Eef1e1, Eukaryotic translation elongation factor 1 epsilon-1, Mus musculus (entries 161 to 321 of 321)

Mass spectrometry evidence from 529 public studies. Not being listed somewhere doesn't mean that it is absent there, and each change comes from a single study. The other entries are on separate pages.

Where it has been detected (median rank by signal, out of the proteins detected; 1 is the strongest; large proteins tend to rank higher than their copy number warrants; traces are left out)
Y1 cells — no. 1900 of 3400 (1 study)
macrophages — no. 2400 of 5500 (2 studies, 2200 to 2600)
preMegE bone marrow progenitors — no. 2100 of 4200 (1 study)
embryo head — no. 2800 of 7400 (1 study)
spinal cord macrophages — no. 3000 of 8400 (1 study)
liver — no. 2400 of 5300 (61 studies, middle half 1900 to 2700)
brown adipose tissue — no. 2600 of 6000 (5 studies, 1800 to 3700)
small intestine — no. 2600 of 6000 (2 studies, 1600 to 3600)
lung tumor — no. 2400 of 5000 (2 studies, 2100 to 2600)
kidney — no. 2600 of 5900 (17 studies, middle half 2300 to 2800)
bone marrow pro/pre-B cells — no. 2200 of 4200 (1 study)
retina — no. 2500 of 5400 (6 studies, 1800 to 2700)
kidney tubules — no. 2600 of 6100 (2 studies, 1800 to 3500)
ovary — no. 2800 of 6900 (2 studies, 2400 to 3200)
peritoneal macrophages — no. 2800 of 6800 (1 study)
left ventricle — no. 2400 of 4900 (3 studies, 2300 to 3000)
Pfa1 cells — no. 2200 of 4100 (1 study)
stomach — no. 3000 of 7700 (3 studies, 2700 to 3100)
hepatocytes — no. 2800 of 6600 (3 studies, 1900 to 4400)
brain — no. 2700 of 5800 (29 studies, middle half 2000 to 3200)
tibialis anterior muscle — no. 1900 of 3000 (1 study)
gonadal white adipocytes — no. 3000 of 7600 (1 study)
cortex — no. 2600 of 5400 (2 studies, 2200 to 2900)
forepaw — no. 2100 of 3500 (1 study)
heart — no. 2400 of 4700 (15 studies, middle half 2000 to 2800)
hypothalamus — no. 2800 of 6300 (5 studies, 1900 to 3300)
intestinal crypts — no. 2300 of 4100 (1 study)
hippocampus — no. 2600 of 5100 (22 studies, middle half 2300 to 3000)
glomeruli — no. 3500 of 9700 (1 study)
Hoxb8-derived neutrophils — no. 2200 of 3900 (1 study)
lymph node fibroblastic reticular cells — no. 1900 of 2800 (1 study)
synovial fluid cells — no. 2000 of 3100 (1 study)
colon epithelial cells — no. 2700 of 5800 (4 studies, 1300 to 4900)
cultured hippocampal neurons — no. 2400 of 4400 (1 study)
primary hepatocytes — no. 2500 of 4900 (2 studies, 1900 to 3100)
sublingual gland — no. 2300 of 3900 (1 study)
large intestine — no. 3100 of 7300 (1 study)
splenic red pulp macrophages — no. 2900 of 6400 (1 study)
microglia — no. 2900 of 6100 (6 studies, 2300 to 4500)
blood basophils — no. 2200 of 3700 (1 study)
gastric epithelial cells — no. 2400 of 4400 (1 study)
MII oocytes — no. 2700 of 5200 (2 studies, 2400 to 3000)
diaphragm — no. 2900 of 6100 (1 study)
right ventricle — no. 2600 of 4900 (3 studies, 2300 to 3300)
gastrocnemius muscle — no. 2400 of 4100 (3 studies, 2200 to 2500)
left atrium — no. 2700 of 5300 (2 studies, 2400 to 3000)
colon — no. 3300 of 7500 (5 studies, 2300 to 4500)
soleus muscle — no. 2500 of 4500 (4 studies, 1600 to 2900)
lung — no. 3100 of 6800 (10 studies, middle half 2300 to 3800)
pancreatic islets — no. 3200 of 7200 (4 studies, 2800 to 5300)
corpus callosum — no. 2700 of 5100 (2 studies, 2700 to 2800)
skeletal muscle — no. 2400 of 3800 (9 studies, middle half 1900 to 2500)
prefrontal cortex — no. 2900 of 5600 (4 studies, 2400 to 3500)
forebrain — no. 3400 of 7600 (1 study)
cecum — no. 2500 of 4200 (1 study)
right atrium — no. 2900 of 5500 (2 studies, 2600 to 3200)
striatum — no. 2800 of 5100 (5 studies, 2100 to 3800)
late 2-cell embryo — no. 2900 of 5200 (2 studies, 2300 to 3400)
muscle stem cells — no. 3000 of 5900 (2 studies, 2800 to 3300)
intestine — no. 3500 of 7800 (2 studies, 3400 to 3700)
gonadal adipose tissue — no. 3200 of 6400 (1 study)
sperm — no. 2700 of 4600 (2 studies, 2600 to 2900)
podocytes — no. 3500 of 7400 (1 study)
forearm bone — no. 3300 of 6400 (1 study)
back skin — no. 2500 of 3600 (1 study)
liver-recruited macrophages — no. 2800 of 4600 (1 study)
brain endothelial cells — no. 3000 of 5200 (2 studies, 1800 to 4200)
activated CD4+ T cells — no. 2800 of 4400 (1 study)
late 1-cell embryo — no. 3000 of 5200 (2 studies, 2800 to 3300)
forebrain excitatory neurons — no. 2900 of 4700 (1 study)
small intestine epithelium — no. 2700 of 4200 (2 studies, 2300 to 3200)
glomerulus — no. 3400 of 6200 (2 studies, 2500 to 4200)
midbrain — no. 3000 of 5100 (1 study)
paw skin — no. 3600 of 6900 (2 studies, 3100 to 4000)
bEnd.3 cells — no. 3200 of 5300 (2 studies, 2800 to 3500)
nucleus accumbens — no. 3200 of 5400 (1 study)
sciatic nerve — no. 3700 of 7100 (2 studies, 3400 to 4000)
visceral adipose tissue — no. 4100 of 8700 (1 study)
spleen B cells — no. 3400 of 5900 (2 studies, 2400 to 4400)
pelvis — no. 3400 of 6100 (1 study)
cardiac outflow tract — no. 3500 of 6200 (1 study)
intestinal epithelial cells — no. 3800 of 7300 (1 study)
subcutaneous white adipose tissue — no. 3500 of 6100 (3 studies, 2400 to 3600)
femur — no. 3500 of 6200 (1 study)
subcutaneous adipose tissue — no. 4200 of 8700 (1 study)
neural retina — no. 3700 of 6200 (2 studies, 3000 to 4300)
cortical neurons (Mus musculus with West Nile virus) — no. 3200 of 4800 (1 study)
dentate gyrus — no. 3200 of 4700 (1 study)
liver sinusoidal endothelial cells — no. 4000 of 6500 (1 study)
adipose tissue — no. 4200 of 6500 (1 study)
kidney glomerulus — no. 5100 of 8800 (1 study)
thoracic aorta — no. 5300 of 7900 (1 study)

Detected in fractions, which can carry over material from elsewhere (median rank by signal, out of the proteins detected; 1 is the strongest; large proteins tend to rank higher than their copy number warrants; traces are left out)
stem cells, chromatin — no. 300 of 4300 (1 study)
J774 macrophages, light membranes — no. 430 of 3100 (1 study)
neocortex, 80S ribosomes — no. 400 of 2200 (1 study)
cortical neurons, membranes — no. 490 of 1900 (1 study)
cortical neuron soma, soma — no. 920 of 5800 (1 study)
embryonic stem cells, mitotic chromosomes — no. 790 of 3100 (1 study)
heart, membranes — no. 740 of 2700 (1 study)
bone marrow, cytoplasm — no. 1200 of 7300 (1 study)
hippocampus, cytosol — no. 1300 of 7800 (1 study)
cerebral cortex, cytosol — no. 1300 of 8200 (1 study)
embryonic stem cells, nucleus — no. 1000 of 4200 (1 study)
mesothelial cells, cytosol — no. 1100 of 4200 (1 study)
kidney, nuclear extract — no. 1700 of 7200 (1 study)
liver, cytoplasm — no. 1700 of 6600 (1 study)
bone marrow, membranes — no. 2400 of 8900 (1 study)
cerebral cortex, synaptosomes — no. 2400 of 8100 (1 study)

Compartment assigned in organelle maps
cytoplasm — liver

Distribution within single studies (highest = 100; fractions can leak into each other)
blastocyst 100, morula 68, 8-cell embryo 63, 4-cell embryo 45, down to late 1-cell embryo 29
BV-2 cells 100, microglia 19, cultured microglia 19
small intestine 100, bone marrow 86, spleen 72, liver 62, down to lung 33
dorsal root ganglion 100, dorsal spinal cord 37, paw skin 25, sciatic nerve 18
fractions of neural stem cells: cytosol 100, whole 52, nucleus 16
fractions of 4T1 cells: 2800 g pellet 100, large extracellular vesicles 86, blebbisomes 60, small extracellular vesicles 33

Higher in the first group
LPS + IL-4 stimulation vs naive — primary B cells from mouse lymph nodes, activated in culture — 2x (n=3)
activated vs naive — primary B cells from mouse lymph nodes — 1.9x (n=3)
LPS and IL-4 (24 h) vs naive — CD19+ B cells sorted from lymph nodes of adult C57BL/6 mice — 2.2x (n=3)
TLR9 ligand added vs none, in wild-type B cells stimulated with anti-IgM and anti-CD40 — splenic CD23+ B cells from mice, purified and stimulated in vitro — 1.6x (n=4)
TLR9 ligand added vs none, in Rock1 knockout B cells stimulated with anti-IgM and anti-CD40 — splenic CD23+ B cells from mice, purified and stimulated in vitro — 1.6x (n=4)
anti-CD40 (40 h) vs naive — B cells purified from lymph nodes of adult C57BL/6 mice — 1.7x (n=3)
anti-CD40 + IL-4 (40 h) vs naive — B cells purified from lymph nodes of adult C57BL/6 mice — 2.8x (n=3)
anti-IgM (40 h) vs naive — B cells purified from lymph nodes of adult C57BL/6 mice — 2x (n=3)
anti-IgM + anti-CD40 (40 h) vs naive — B cells purified from lymph nodes of adult C57BL/6 mice — 2.7x (n=3); this study has 2 more such comparisons
blastocyst vs full-grown oocyte — blastocysts from C57BL/6J female x PWK/PhJ male mice, cultured in vitro from 8-cell embryos vs full-grown oocytes of C57BL/6J female mice — quantified only in Blastocyst (n=2)
L-carnitine vs none, both under mTOR inhibitor for 5 days — single pre-implantation mouse embryos — 1.6x (n=4)
CD3/CD28 activation for 48 h vs non-stimulated, empty vector — primary CD4+ T cells from mice transduced with an empty vector — 1.5x (n=4)
CD3/CD28 stimulation for 48 h vs not stimulated, Foxk1 knockout — CD8+ T cells from wild-type mice — 2x (n=4)
day 3 vs day 0 of reprogramming, CYLD-deficient — mouse embryonic fibroblasts and early iPSC colonies during reprogramming with Yamanaka factors — 2.2x (n=3)
Bud23 knockout (Mck-Cre) vs Cre-negative littermate control — hearts of 26-day-old Bud23 fl/fl mice — quantified only in Bud23 knockout (n=3)
heterozygous Chchd10 mutant knock-in vs wild type — heart tissue of mice — 1.5x (n=4)
LPS (6 h) vs untreated, in MARCKS knockout cells — immortalized mouse macrophages with CRISPR MARCKS knockout — 1.6x (n=3)
hepatocyte Tsc1 knockout with RagA GTP vs wild type — livers of adult female mice after 24 h fasting — 1.3x (n=4)
24 h activation with anti-CD3/CD28 vs resting, young mice — naive CD4+ T cells purified from spleens of mice — 2x (n=3)
valinomycin vs vehicle — mouse NIH-3T3 fibroblasts — quantified only in Valinomycin (n=3)
24 h 2D culture of primary hepatocytes vs whole liver — primary hepatocytes isolated from liver of adult male C57BL/6NTac mice and 2D-cultured vs liver of adult male C57BL/6NTac mice — 1.7x (n=8)
IFN-γ activation vs resting — phagosomes isolated from RAW264.7 mouse macrophages — 4.9x (n=3)
smooth muscle-specific LRP1 knockout vs wild type — superior mesenteric artery of 14-week-old mice — quantified only in LRP1 knockout (n=4)

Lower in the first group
high-fat diet vs normal chow diet — interscapular brown adipose tissue of mice — 1.4x (n=4)
Cct8 knockout vs wild type, activated 24 h — naive CD4 T cells sorted from lymph nodes of mice — quantified only in WT 24 h (n=3)
120 h vs 0 h — mouse embryonic stem cell-derived gastruloids — 1.6x (n=3)
day 4 neutrophils vs day 0 progenitors, control cells — neutrophils differentiated from mouse Hoxb8 cells for 4 days vs mouse Hoxb8 cell-derived progenitors, before differentiation — 1.8x (n=3)
postnatal day 5 vs day 2 — oocytes isolated from mouse ovaries — 1.6x (n=6)

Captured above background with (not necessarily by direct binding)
Biotin-pd7SK pull-down vs scrambled Biotin-scr control — streptavidin pull-downs with biotinylated RNA oligonucleotides from lysate of mouse NSC-34 cells — 700x (n=3)
B2 SINE 5' fragment RNA pull-down vs biotin-only pull-down — sciatic nerve axoplasm of mice, pulled down with biotinylated RNA — 4.3x (n=3)
B2 SINE 3' fragment RNA pull-down vs biotin-only pull-down — sciatic nerve axoplasm of mice, pulled down with biotinylated RNA — 3.9x (n=3)

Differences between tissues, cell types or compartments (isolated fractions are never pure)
dorsal spinal cord vs dorsal root ganglia — Mus musculus — 2.6x lower (n=6)
BFP-positive vs reporter-negative cells — FACS-sorted cells from mouse embryonic stem cell-derived gastruloids — 2.3x higher (n=3)
RFP-positive vs reporter-negative cells — FACS-sorted cells from mouse embryonic stem cell-derived gastruloids — 1.6x higher (n=3)
kidney vs brain — Mus musculus — 1.4x higher (n=2)
liver vs brain — Mus musculus — 1.7x higher (n=2)
lung vs liver, ZT7 — Mus musculus nuclear extract — 2.5x lower (n=3)
lung vs liver, ZT10 — Mus musculus nuclear extract — 2.9x lower (n=3)
nucleus vs whole cell input — mouse neural stem cells — 3.2x lower (n=4)
nucleus vs cytosol — mouse neural stem cells — 6.3x lower (n=4)
pDC vs cDC2 — Mus musculus — 2.1x higher (n=4)
podocytes vs endothelial cells — Mus musculus — 3.2x higher (n=5)
preCFU-E vs preMegE, both wild type — Mus musculus — 1.6x higher (n=3)
TIS vs parental cell lysate — Mus musculus T-cell blasts — 2.5x lower (n=3)
TIS vs parental cell lysate — Mus musculus T-cell blasts — 2x lower (n=3)

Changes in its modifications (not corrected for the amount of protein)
S173 phosphorylation (Q9D1M4): pilocarpine-induced status epilepticus vs mock treatment, both 24 h after, diazepam given to both — hippocampus of adult male C57BL/6N mice — 1.4x higher (n=4)